# Rattus norvegicus Lmtk3 – Lemur tyrosine kinase 3 [F1LSB5]

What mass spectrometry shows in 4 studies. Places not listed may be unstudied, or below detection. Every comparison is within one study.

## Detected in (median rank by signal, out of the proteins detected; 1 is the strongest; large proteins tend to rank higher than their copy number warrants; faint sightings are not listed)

cerebral cortex: no. 2300 of 3900 (1 study)
spinal cord: no. 3400 of 6700 (2 studies, 3300 to 3500)
frontal cortex: no. 3000 of 4800 (1 study)